# Staphylococcus aureus SAUSA300_1699 (Pseudouridine synthase)

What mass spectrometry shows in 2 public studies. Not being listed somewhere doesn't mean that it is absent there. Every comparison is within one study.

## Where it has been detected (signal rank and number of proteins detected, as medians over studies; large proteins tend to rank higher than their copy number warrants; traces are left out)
  cultured cells [#1200 of 1900 (1 study)]

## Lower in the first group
  cells of Staphylococcus aureus USA300 LAC grown in TSB | 6 h vs 3 h of growth | 1.6-fold (n=4)
  cells of Staphylococcus aureus USA300 LAC grown in TSB | 16 h vs 3 h of growth | 1.9-fold (n=4)